## Chaetomium thermophilum Ribosome biogenesis regulatory protein homolog (HT_0057260)

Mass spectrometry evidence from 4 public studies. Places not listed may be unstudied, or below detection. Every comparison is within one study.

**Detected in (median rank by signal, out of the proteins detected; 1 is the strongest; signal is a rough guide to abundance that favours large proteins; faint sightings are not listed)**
- mycelium; rank 1800 of 3700 (1 study)
- cultured cells; rank 2100 of 5000 (1 study)

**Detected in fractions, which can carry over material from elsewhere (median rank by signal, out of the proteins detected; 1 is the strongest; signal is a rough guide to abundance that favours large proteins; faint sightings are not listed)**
- cultured cells, high-molecular-weight SEC fractions; rank 820 of 3000 (1 study)

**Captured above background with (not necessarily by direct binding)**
- SND3-TwinStrep/CCDC47-FLAG pull-down vs wild-type control pull-down, both in the ribosome-pellet fraction, in ribosome-pellet fraction of anti-FLAG pull-downs from Chaetomium thermophilum membranes: quantified only in SND3/CCDC47 pellet (n=4)